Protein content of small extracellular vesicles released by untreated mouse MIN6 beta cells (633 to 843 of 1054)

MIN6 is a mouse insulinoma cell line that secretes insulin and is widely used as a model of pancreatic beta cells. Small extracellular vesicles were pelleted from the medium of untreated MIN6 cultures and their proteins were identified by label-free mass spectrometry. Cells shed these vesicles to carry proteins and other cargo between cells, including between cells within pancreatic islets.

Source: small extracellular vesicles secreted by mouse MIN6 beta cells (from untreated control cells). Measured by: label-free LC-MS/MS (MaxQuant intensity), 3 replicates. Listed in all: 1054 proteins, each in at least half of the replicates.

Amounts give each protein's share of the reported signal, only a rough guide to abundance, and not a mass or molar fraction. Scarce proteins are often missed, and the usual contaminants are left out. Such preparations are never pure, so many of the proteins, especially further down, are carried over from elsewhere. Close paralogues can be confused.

• Eif2b4, Translation initiation factor eIF2B subunit delta [Q61749]: 73 ppm, annotated in: cytoplasm and cytosol
• Rrm1, Ribonucleoside-diphosphate reductase large subunit [P07742]: 73 ppm, annotated in: cytoplasm
• Ube2n, Ubiquitin-conjugating enzyme E2 N [P61089]: 72 ppm, annotated in: nucleus and cytoplasm
• Rars1, Arginine--tRNA ligase, cytoplasmic [Q9D0I9]: 72 ppm, annotated in: cytoplasm and cytosol
• Gmps, GMP synthase [glutamine-hydrolyzing] [Q3THK7]: 72 ppm, annotated in: cytoplasm and cytosol
• Tardbp, TAR DNA-binding protein 43 [Q921F2]: 72 ppm, annotated in: nucleus and cytoplasm
• Carhsp1, Calcium-regulated heat stable protein 1 [Q9CR86]: 71 ppm, annotated in: cytoplasm and p-body
• Emb, Embigin [P21995]: 70 ppm, annotated in: cell membrane and synapse
• Arpc3, Actin-related protein 2/3 complex subunit 3 [Q9JM76]: 70 ppm, annotated in: cytoplasm and cytoskeleton
• Get3, ATPase GET3 [O54984]: 70 ppm, annotated in: cytoplasm and endoplasmic reticulum
• Ruvbl2, RuvB-like 2 [Q9WTM5]: 70 ppm, annotated in: nucleus and nucleoplasm
• Grn, Progranulin [P28798]: 70 ppm, seen in 2 of 3, annotated in: secreted and lysosome
• F13a1, Coagulation factor XIII A chain [Q8BH61]: 70 ppm, annotated in: cytoplasm and secreted
• Ddx6, Probable ATP-dependent RNA helicase DDX6 [P54823]: 70 ppm, annotated in: cytoplasm and p-body
• Mcts2, Malignant T-cell-amplified sequence 2 [Q9CQ21]: 69 ppm, annotated in: cytoplasm
• Srrt, Serrate RNA effector molecule homolog [Q99MR6]: 69 ppm, annotated in: nucleus and nucleoplasm
• Pepd, Xaa-Pro dipeptidase [Q11136]: 69 ppm, seen in 2 of 3
• Ube2o, (E3-independent) E2 ubiquitin-conjugating enzyme UBE2O [Q6ZPJ3]: 69 ppm, annotated in: cytoplasm and nucleus
• Scpep1, Retinoid-inducible serine carboxypeptidase [Q920A5]: 68 ppm, annotated in: secreted
• Psmd14, 26S proteasome non-ATPase regulatory subunit 14 [O35593]: 68 ppm, seen in 2 of 3
• G3bp2, Ras GTPase-activating protein-binding protein 2 [P97379]: 68 ppm, annotated in: cytoplasm and stress granule
• Ola1, Obg-like ATPase 1 [Q9CZ30]: 67 ppm, annotated in: cytoplasm and nucleus
• Prep, Prolyl endopeptidase [Q9QUR6]: 67 ppm, annotated in: cytoplasm
• Khdrbs1, KH domain-containing, RNA-binding, signal transduction-associated protein 1 [Q60749]: 66 ppm, annotated in: nucleus and cytoplasm
• Fhl1, Four and a half LIM domains protein 1 [P97447]: 66 ppm, seen in 2 of 3, annotated in: cytoplasm and nucleus
• Ybx1, Y-box-binding protein 1 [P62960]: 66 ppm, seen in 2 of 3, annotated in: cytoplasm and nucleus
• Hp1bp3, Heterochromatin protein 1-binding protein 3 [Q3TEA8]: 66 ppm, seen in 2 of 3, annotated in: nucleus and chromosome
• Park7, Parkinson disease protein 7 homolog [Q99LX0]: 66 ppm, annotated in: cell membrane and cytoplasm
• Paf1, RNA polymerase II-associated factor 1 homolog [Q8K2T8]: 66 ppm, annotated in: nucleus
• Acp1, Low molecular weight phosphotyrosine protein phosphatase [Q9D358]: 66 ppm, annotated in: cytoplasm
• Anxa5, Annexin A5 [P48036]: 66 ppm, seen in 2 of 3
• Slc7a2, Cationic amino acid transporter 2 [P18581]: 65 ppm, annotated in: cell membrane
• Akr1c18/Akr1c21/Akr1c6, Aldo-keto reductase family 1 member C18 [Q8K023]: 65 ppm, seen in 2 of 3, annotated in: cytoplasm
• Nt5c3a, Cytosolic 5'-nucleotidase 3A [Q9D020]: 65 ppm, annotated in: cytoplasm
• Scamp1, Secretory carrier-associated membrane protein 1 [Q8K021]: 65 ppm, annotated in: Golgi and recycling endosome membrane
• Rpl37a, Large ribosomal subunit protein eL43 [P61514]: 65 ppm, seen in 2 of 3, annotated in: cytoplasm
• Prkar1a, cAMP-dependent protein kinase type I-alpha regulatory subunit [Q9DBC7]: 65 ppm, seen in 2 of 3, annotated in: cell membrane
• Plxdc2, Plexin domain-containing protein 2 [Q9DC11]: 65 ppm, seen in 2 of 3, annotated in: membrane
• Snu13, NHP2-like protein 1 [Q9D0T1]: 64 ppm, seen in 2 of 3, annotated in: nucleus and nucleolus
• Calm3/Calm2/Calm1, Calmodulin-3 [P0DP28]: 64 ppm, seen in 2 of 3, annotated in: cytoplasm and cytoskeleton
• Scg5, Neuroendocrine protein 7B2 [P12961]: 63 ppm, seen in 2 of 3, annotated in: secreted
• Slc30a8, Proton-coupled zinc antiporter SLC30A8 [Q8BGG0]: 63 ppm, seen in 2 of 3, annotated in: cytoplasmic vesicle and secretory vesicle membrane
• Ostf1, Osteoclast-stimulating factor 1 [Q62422]: 63 ppm, seen in 2 of 3, annotated in: cytoplasm
• Tpt1, Translationally-controlled tumor protein [P63028]: 62 ppm, seen in 2 of 3, annotated in: cytoplasm
• Eef1b, Elongation factor 1-beta [O70251]: 61 ppm
• Septin2, Septin-2 [P42208]: 60 ppm, annotated in: cytoplasm and cytoskeleton
• Zzef1, Zinc finger ZZ-type and EF-hand domain-containing protein 1 [Q5SSH7]: 60 ppm, seen in 2 of 3
• Bclaf1, Bcl-2-associated transcription factor 1 [Q8K019]: 60 ppm, annotated in: cytoplasm and nucleus
• Srrm2, Serine/arginine repetitive matrix protein 2 [Q8BTI8]: 59 ppm, seen in 2 of 3, annotated in: nucleus
• Ap2b1, AP-2 complex subunit beta [Q9DBG3]: 59 ppm, annotated in: cell membrane and membrane
• Rpl21, Large ribosomal subunit protein eL21 [O09167]: 59 ppm, annotated in: cytoplasm and cytosol
• Asah1, Acid ceramidase [Q9WV54]: 59 ppm, annotated in: lysosome and secreted
• Panx2, Pannexin-2 [Q6IMP4]: 59 ppm, seen in 2 of 3, annotated in: cell membrane and Golgi
• Me1, NADP-dependent malic enzyme [P06801]: 58 ppm, annotated in: cytoplasm
• Pafah1b2, Platelet-activating factor acetylhydrolase IB subunit alpha2 [Q61206]: 58 ppm, annotated in: cytoplasm
• Hspa1l, Heat shock 70 kDa protein 1-like [P16627]: 58 ppm
• Elp3, Elongator complex protein 3 [Q9CZX0]: 58 ppm, annotated in: cytoplasm and nucleus
• Ctsb, Cathepsin B [P10605]: 58 ppm, annotated in: lysosome and melanosome
• Asns, Asparagine synthetase [glutamine-hydrolyzing] [Q61024]: 58 ppm
• Itgb1, Integrin beta-1 [P09055]: 57 ppm, seen in 2 of 3, annotated in: cell membrane and cell projection
• Mtap, S-methyl-5'-thioadenosine phosphorylase [Q9CQ65]: 57 ppm, annotated in: cytoplasm and nucleus
• Rpl36a, Large ribosomal subunit protein eL42 [P83882]: 56 ppm, annotated in: cytoplasm
• Smc4, Structural maintenance of chromosomes protein 4 [Q8CG47]: 55 ppm, annotated in: nucleus and cytoplasm
• Rab35, Ras-related protein Rab-35 [Q6PHN9]: 55 ppm, seen in 2 of 3, annotated in: cell membrane and membrane
• Rab3d, Ras-related protein Rab-3D [P35276]: 55 ppm, seen in 2 of 3, annotated in: cell membrane
• Hspb1, Heat shock protein beta-1 [P14602]: 55 ppm, annotated in: cytoplasm and nucleus
• Eif3b, Eukaryotic translation initiation factor 3 subunit B [Q8JZQ9]: 55 ppm, annotated in: cytoplasm and stress granule
• Ptma, Prothymosin alpha [P26350]: 55 ppm, seen in 2 of 3, annotated in: nucleus
• Cat, Catalase [P24270]: 54 ppm, seen in 2 of 3, annotated in: peroxisome
• Sec13, Protein SEC13 homolog [Q9D1M0]: 54 ppm, seen in 2 of 3, annotated in: cytoplasmic vesicle and copii-coated vesicle membrane
• Pacc1, Proton-activated chloride channel [Q9D771]: 54 ppm, seen in 2 of 3, annotated in: cell membrane
• Gspt1/Gspt2, Eukaryotic peptide chain release factor GTP-binding subunit ERF3A [Q8R050]: 54 ppm
• Slc44a1, Choline transporter-like protein 1 [Q6X893]: 54 ppm, annotated in: cell membrane and mitochondrion
• Gstm5, Glutathione S-transferase Mu 5 [P48774]: 53 ppm, annotated in: cytoplasm
• Capn2, Calpain-2 catalytic subunit [O08529]: 53 ppm, annotated in: cytoplasm and cell membrane
• Scg3, Secretogranin-3 [P47867]: 53 ppm, annotated in: cytoplasmic vesicle and secretory vesicle
• Ube2d2/Ube2d3, Ubiquitin-conjugating enzyme E2 D2 [P62838]: 52 ppm, seen in 2 of 3
• Gmppa, Mannose-1-phosphate guanylyltransferase regulatory subunit alpha [Q922H4]: 52 ppm, annotated in: cytoplasm
• Bub3, Mitotic checkpoint protein BUB3 [Q9WVA3]: 52 ppm, annotated in: nucleus and chromosome
• Ctnnb1, Catenin beta-1 [Q02248]: 52 ppm, annotated in: cytoplasm and nucleus
• Otub1, Ubiquitin thioesterase OTUB1 [Q7TQI3]: 52 ppm, annotated in: cytoplasm
• Lypla1, Acyl-protein thioesterase 1 [P97823]: 52 ppm, annotated in: cytoplasm and cell membrane
• Naa15, N-alpha-acetyltransferase 15, NatA auxiliary subunit [Q80UM3]: 51 ppm, annotated in: cytoplasm and nucleus
• Hspa12a, Heat shock 70 kDa protein 12A [Q8K0U4]: 51 ppm, seen in 2 of 3, annotated in: cytoplasm and nucleus
• Tspan14, Tetraspanin-14 [Q8QZY6]: 51 ppm, seen in 2 of 3, annotated in: cell membrane
• Arl8b/Arl8a, ADP-ribosylation factor-like protein 8B [Q9CQW2]: 51 ppm, seen in 2 of 3, annotated in: late endosome membrane and lysosome
• Mtpn, Myotrophin [P62774]: 51 ppm, seen in 2 of 3, annotated in: cytoplasm and nucleus
• Bzw1, eIF5-mimic protein 2 [Q9CQC6]: 51 ppm
• Jup, Junction plakoglobin [Q02257]: 50 ppm, annotated in: cell junction and adherens junction
• Gnl1, Guanine nucleotide-binding protein-like 1 [P36916]: 50 ppm
• Akr7a2, Aflatoxin B1 aldehyde reductase member 2 [Q8CG76]: 50 ppm, annotated in: mitochondrion and Golgi
• Psma7/Psma8, Proteasome subunit alpha type-7 [Q9Z2U0]: 49 ppm, seen in 2 of 3, annotated in: cytoplasm and nucleus
• Supt5h, Transcription elongation factor SPT5 [O55201]: 49 ppm, annotated in: nucleus
• Glrx, Glutaredoxin-1 [Q9QUH0]: 49 ppm, seen in 2 of 3, annotated in: cytoplasm
• Cyfip1, Cytoplasmic FMR1-interacting protein 1 [Q7TMB8]: 49 ppm, seen in 2 of 3, annotated in: cytoplasm and perinuclear region
• Rps6ka3/Rps6ka1, Ribosomal protein S6 kinase alpha-3 [P18654]: 48 ppm, seen in 2 of 3, annotated in: nucleus and cytoplasm
• Pdcd6, Programmed cell death protein 6 [P12815]: 48 ppm, annotated in: endoplasmic reticulum and cytoplasmic vesicle
• Rbbp7, Histone-binding protein RBBP7 [Q60973]: 48 ppm, annotated in: nucleus
• Ppp1r7, Protein phosphatase 1 regulatory subunit 7 [Q3UM45]: 48 ppm, annotated in: nucleus
• Upf1, Regulator of nonsense transcripts 1 [Q9EPU0]: 48 ppm, annotated in: cytoplasm and p-body
• Adsl, Adenylosuccinate lyase [P54822]: 47 ppm
• Npepps, Puromycin-sensitive aminopeptidase [Q11011]: 47 ppm, annotated in: cytoplasm and cytosol
• Stx12, Syntaxin-12 [Q9ER00]: 47 ppm, seen in 2 of 3, annotated in: endosome membrane and Golgi
• Disp2, Protein dispatched homolog 2 [Q8CIP5]: 47 ppm, seen in 2 of 3, annotated in: membrane
• Tcof1, Treacle protein [O08784]: 46 ppm, seen in 2 of 3, annotated in: nucleus and nucleolus
• Ruvbl1, RuvB-like 1 [P60122]: 46 ppm, seen in 2 of 3, annotated in: nucleus and nucleoplasm
• Mgat1, Alpha-1,3-mannosyl-glycoprotein 2-beta-N-acetylglucosaminyltransferase [P27808]: 46 ppm, seen in 2 of 3, annotated in: Golgi and cytoplasm
• Eloc, Elongin-C [P83940]: 46 ppm, seen in 2 of 3, annotated in: nucleus
• Psmd4, 26S proteasome non-ATPase regulatory subunit 4 [O35226]: 45 ppm
• Pds5b, Sister chromatid cohesion protein PDS5 homolog B [Q4VA53]: 45 ppm, annotated in: nucleus
• Pcmt1, Protein-L-isoaspartate(D-aspartate) O-methyltransferase [P23506]: 45 ppm, annotated in: cytoplasm and cytosol
• Il1rap, Interleukin-1 receptor accessory protein [Q61730]: 45 ppm, seen in 2 of 3, annotated in: cell membrane and secreted
• Rpa2, Replication protein A 32 kDa subunit [Q62193]: 45 ppm, seen in 2 of 3, annotated in: nucleus and pml body
• Pfkm, ATP-dependent 6-phosphofructokinase, muscle type [P47857]: 45 ppm, annotated in: cytoplasm and cell projection
• Usp5, Ubiquitin carboxyl-terminal hydrolase 5 [P56399]: 45 ppm, annotated in: cytoplasm and stress granule
• U2af2, Splicing factor U2AF 65 kDa subunit [P26369]: 44 ppm, seen in 2 of 3, annotated in: nucleus
• Phpt1, 14 kDa phosphohistidine phosphatase [Q9DAK9]: 44 ppm, annotated in: cytoplasm
• Txnl1, Thioredoxin-like protein 1 [Q8CDN6]: 44 ppm, seen in 2 of 3, annotated in: cytoplasm and nucleus
• Rpl22l1, Ribosomal protein eL22-like 1 [Q9D7S7]: 44 ppm, seen in 2 of 3
• Srrm1, Serine/arginine repetitive matrix protein 1 [Q52KI8]: 44 ppm, annotated in: nucleus
• Hnrnpa1, Heterogeneous nuclear ribonucleoprotein A1 [P49312]: 44 ppm, seen in 2 of 3, annotated in: nucleus and cytoplasm
• Psmb1, Proteasome subunit beta type-1 [O09061]: 44 ppm, seen in 2 of 3, annotated in: cytoplasm and nucleus
• Creg1, Protein CREG1 [O88668]: 44 ppm, annotated in: secreted
• Col14a1, Collagen alpha-1(XIV) chain [Q80X19]: 43 ppm, seen in 2 of 3, annotated in: secreted and extracellular space
• Mdh2, Malate dehydrogenase, mitochondrial [P08249]: 43 ppm, annotated in: mitochondrion
• Htatsf1, 17S U2 SnRNP complex component HTATSF1 [Q8BGC0]: 43 ppm, seen in 2 of 3, annotated in: nucleus and chromosome
• Ap3b1, AP-3 complex subunit beta-1 [Q9Z1T1]: 42 ppm, annotated in: cytoplasmic vesicle and clathrin-coated vesicle membrane
• Eif4a2, Eukaryotic initiation factor 4A-II [P10630]: 42 ppm, seen in 2 of 3
• Ncapd2, Condensin complex subunit 1 [Q8K2Z4]: 41 ppm, seen in 2 of 3, annotated in: nucleus and cytoplasm
• Atm, Serine-protein kinase ATM [Q62388]: 41 ppm, annotated in: nucleus and cytoplasmic vesicle
• Txn, Thioredoxin [P10639]: 41 ppm, annotated in: nucleus and cytoplasm
• Mapk1, Mitogen-activated protein kinase 1 [P63085]: 41 ppm, seen in 2 of 3, annotated in: cytoplasm and cytoskeleton
• Stip1, Stress-induced-phosphoprotein 1 [Q60864]: 41 ppm, annotated in: cytoplasm and nucleus
• Arpc4, Actin-related protein 2/3 complex subunit 4 [P59999]: 41 ppm, seen in 2 of 3, annotated in: cytoplasm and cytoskeleton
• Scfd1, Sec1 family domain-containing protein 1 [Q8BRF7]: 41 ppm, annotated in: cytoplasm and endoplasmic reticulum
• Pcyox1, Prenylcysteine oxidase 1 [Q9CQF9]: 41 ppm, seen in 2 of 3, annotated in: lysosome
• Qars1, Glutamine--tRNA ligase [Q8BML9]: 40 ppm, annotated in: cytoplasm and cytosol
• Gclm, Glutamate--cysteine ligase regulatory subunit [O09172]: 40 ppm, seen in 2 of 3
• Asl, Argininosuccinate lyase [Q91YI0]: 40 ppm, seen in 2 of 3
• Usp9x, Ubiquitin carboxyl-terminal hydrolase 9X [P70398]: 40 ppm, annotated in: cytoplasm and cytosol
• Ubr4, E3 ubiquitin-protein ligase UBR4 [A2AN08]: 40 ppm, annotated in: cytoplasm and cytoskeleton
• Sumo1, Small ubiquitin-related modifier 1 [P63166]: 40 ppm, seen in 2 of 3, annotated in: nucleus and cytoplasm
• Polr2a, DNA-directed RNA polymerase II subunit RPB1 [P08775]: 39 ppm, annotated in: nucleus and cytoplasm
• Ncbp1, Nuclear cap-binding protein subunit 1 [Q3UYV9]: 39 ppm, seen in 2 of 3, annotated in: nucleus and cytoplasm
• Smc2, Structural maintenance of chromosomes protein 2 [Q8CG48]: 39 ppm, annotated in: nucleus and cytoplasm
• Cops2, COP9 signalosome complex subunit 2 [P61202]: 38 ppm, annotated in: cytoplasm and nucleus
• Man2a1, Alpha-mannosidase 2 [P27046]: 38 ppm, seen in 2 of 3, annotated in: Golgi
• Col18a1, Collagen alpha-1(XVIII) chain [P39061]: 38 ppm, seen in 2 of 3, annotated in: secreted and extracellular space
• Hspa4, Heat shock 70 kDa protein 4 [Q61316]: 38 ppm, seen in 2 of 3, annotated in: cytoplasm
• Coro2b, Coronin-2B [Q8BH44]: 38 ppm, annotated in: cytoplasm and cytoskeleton
• Cbx3, Chromobox protein homolog 3 [P23198]: 38 ppm, annotated in: nucleus
• Ugdh, UDP-glucose 6-dehydrogenase [O70475]: 37 ppm
• Dennd4c, DENN domain-containing protein 4C [A6H8H2]: 37 ppm, annotated in: cytoplasmic vesicle membrane and cell membrane
• Fuca2, Plasma alpha-L-fucosidase [Q99KR8]: 37 ppm, annotated in: secreted
• Uba2, SUMO-activating enzyme subunit 2 [Q9Z1F9]: 37 ppm, annotated in: cytoplasm and nucleus
• Slc4a7, Sodium bicarbonate cotransporter 3 [Q8BTY2]: 37 ppm, seen in 2 of 3, annotated in: basolateral cell membrane and apical cell membrane
• Vps25, Vacuolar protein-sorting-associated protein 25 [Q9CQ80]: 36 ppm, annotated in: cytoplasm and endosome membrane
• Papss1, Bifunctional 3'-phosphoadenosine 5'-phosphosulfate synthase 1 [Q60967]: 36 ppm
• Eif6, Eukaryotic translation initiation factor 6 [O55135]: 36 ppm, seen in 2 of 3, annotated in: cytoplasm and nucleus
• Cystm1, Cysteine-rich and transmembrane domain-containing protein 1 [Q8K353]: 36 ppm, annotated in: membrane
• Txndc17, Thioredoxin domain-containing protein 17 [Q9CQM5]: 36 ppm, annotated in: cytoplasm
• Ddx46, Probable ATP-dependent RNA helicase DDX46 [Q569Z5]: 36 ppm, annotated in: nucleus and cajal body
• Ptprs, Receptor-type tyrosine-protein phosphatase S [B0V2N1]: 36 ppm, annotated in: cell membrane and cell projection
• Cherp, Calcium homeostasis endoplasmic reticulum protein [Q8CGZ0]: 36 ppm, seen in 2 of 3, annotated in: cytoplasm and perinuclear region
• Pik3c2a, Phosphatidylinositol 4-phosphate 3-kinase C2 domain-containing subunit alpha [Q61194]: 35 ppm, seen in 2 of 3, annotated in: cell membrane and cytoplasmic vesicle
• Gcn1, Stalled ribosome sensor GCN1 [E9PVA8]: 35 ppm, annotated in: cytoplasm
• Ndufa4, Cytochrome c oxidase subunit NDUFA4 [Q62425]: 35 ppm, annotated in: mitochondrion
• Snx5, Sorting nexin-5 [Q9D8U8]: 35 ppm, annotated in: endosome and early endosome
• Dpp3, Dipeptidyl peptidase 3 [Q99KK7]: 35 ppm, seen in 2 of 3, annotated in: cytoplasm and cytosol
• Tgfbi, Transforming growth factor-beta-induced protein ig-h3 [P82198]: 35 ppm, seen in 2 of 3, annotated in: secreted and extracellular space
• Hdac2, Histone deacetylase 2 [P70288]: 35 ppm, seen in 2 of 3, annotated in: nucleus and cytoplasm
• Itgb6, Integrin beta-6 [Q9Z0T9]: 35 ppm, seen in 2 of 3, annotated in: cell membrane and cell junction
• Eif2b5, Translation initiation factor eIF2B subunit epsilon [Q8CHW4]: 35 ppm, seen in 2 of 3, annotated in: cytoplasm and cytosol
• Hnrnpab, Heterogeneous nuclear ribonucleoprotein A/B [Q99020]: 34 ppm, annotated in: nucleus and cytoplasm
• Psma1, Proteasome subunit alpha type-1 [Q9R1P4]: 34 ppm, annotated in: cytoplasm and nucleus
• Rab5b, Ras-related protein Rab-5B [P61021]: 34 ppm, annotated in: cell membrane and early endosome membrane
• Glo1, Lactoylglutathione lyase [Q9CPU0]: 34 ppm, seen in 2 of 3
• Chad, Chondroadherin [O55226]: 34 ppm, annotated in: secreted and extracellular space
• Reln, Reelin [Q60841]: 34 ppm, seen in 2 of 3, annotated in: secreted and extracellular space
• Lancl2, LanC-like protein 2 [Q9JJK2]: 34 ppm, seen in 2 of 3, annotated in: nucleus and cytoplasm
• Angptl3, Angiopoietin-related protein 3 [Q9R182]: 34 ppm, seen in 2 of 3, annotated in: secreted and cell projection
• Ccar1, Cell division cycle and apoptosis regulator protein 1 [Q8CH18]: 34 ppm, seen in 2 of 3, annotated in: cytoplasm and perinuclear region
• Lrrc47, Leucine-rich repeat-containing protein 47 [Q505F5]: 33 ppm, seen in 2 of 3
• Gstm7/Gstm2, Glutathione S-transferase Mu 7 [Q80W21]: 33 ppm, annotated in: cytoplasm
• Rab1b, Ras-related protein Rab-1B [Q9D1G1]: 33 ppm, seen in 2 of 3, annotated in: cytoplasm and membrane
• Ctsf, Cathepsin F [Q9R013]: 33 ppm, seen in 2 of 3, annotated in: lysosome
• Apex1, DNA repair nuclease/redox regulator APEX1 [P28352]: 33 ppm, seen in 2 of 3, annotated in: nucleus and nucleolus
• Dnph1, 5-hydroxymethyl-dUMP N-hydrolase [Q80VJ3]: 33 ppm, seen in 2 of 3, annotated in: cytoplasm and nucleus
• Snrpd3, Small nuclear ribonucleoprotein Sm D3 [P62320]: 32 ppm, seen in 2 of 3, annotated in: cytoplasm and cytosol
• Ndrg3, Protein NDRG3 [Q9QYF9]: 32 ppm, seen in 2 of 3
• Ckb, Creatine kinase B-type [Q04447]: 32 ppm, annotated in: cytoplasm and cytosol
• Selenbp2/Selenbp1, Selenium-binding protein 2 [Q63836]: 32 ppm, seen in 2 of 3, annotated in: nucleus and cytoplasm
• Macf1, Microtubule-actin cross-linking factor 1, isoforms 1/2/3/4 [Q9QXZ0]: 32 ppm, seen in 2 of 3, annotated in: cytoplasm and cytoskeleton
• Ogt, UDP-N-acetylglucosamine--peptide N-acetylglucosaminyltransferase 110 kDa subunit [Q8CGY8]: 32 ppm, annotated in: cytoplasm and nucleus
• Ap3s1, AP-3 complex subunit sigma-1 [Q9DCR2]: 31 ppm, seen in 2 of 3, annotated in: Golgi and cytoplasmic vesicle membrane
• Tubgcp3, Gamma-tubulin complex component 3 [P58854]: 31 ppm, annotated in: cytoplasm and cytoskeleton
• Raly, RNA-binding protein Raly [Q64012]: 31 ppm, annotated in: nucleus
• Cdk4, Cyclin-dependent kinase 4 [P30285]: 31 ppm, seen in 2 of 3, annotated in: cytoplasm and nucleus
• Cd82, CD82 antigen [P40237]: 31 ppm, seen in 2 of 3, annotated in: cell membrane and cytoplasmic vesicle
• Tubgcp2, Gamma-tubulin complex component 2 [Q921G8]: 31 ppm, annotated in: cytoplasm and cytoskeleton
• Arhgap1, Rho GTPase-activating protein 1 [Q5FWK3]: 31 ppm, seen in 2 of 3, annotated in: cytoplasm
• Prpsap2, Phosphoribosyl pyrophosphate synthase-associated protein 2 [Q8R574]: 31 ppm, seen in 2 of 3
• Huwe1, E3 ubiquitin-protein ligase HUWE1 [Q7TMY8]: 31 ppm, seen in 2 of 3, annotated in: cytoplasm and nucleus
• Casp3, Caspase-3 [P70677]: 31 ppm, seen in 2 of 3, annotated in: cytoplasm
• Ehd3, EH domain-containing protein 3 [Q9QXY6]: 30 ppm, seen in 2 of 3, annotated in: recycling endosome membrane and cell membrane
• Rnaset2b/Rnaset2a, Ribonuclease T2-B [C0HKG6]: 30 ppm, seen in 2 of 3, annotated in: secreted and lysosome
• Glt8d1, Glycosyltransferase 8 domain-containing protein 1 [Q6NSU3]: 30 ppm, seen in 2 of 3, annotated in: membrane
• Arl3, ADP-ribosylation factor-like protein 3 [Q9WUL7]: 30 ppm, annotated in: Golgi and cytoplasm
• Atp6v0d1, V-type proton ATPase subunit d 1 [P51863]: 30 ppm, seen in 2 of 3, annotated in: membrane and lysosome
• Smarca5, SWI/SNF-related matrix-associated actin-dependent regulator of chromatin subfamily A member 5 [Q91ZW3]: 30 ppm, seen in 2 of 3, annotated in: nucleus and chromosome
• Rpl18a, Large ribosomal subunit protein eL20 [P62717]: 30 ppm, seen in 2 of 3, annotated in: cytoplasm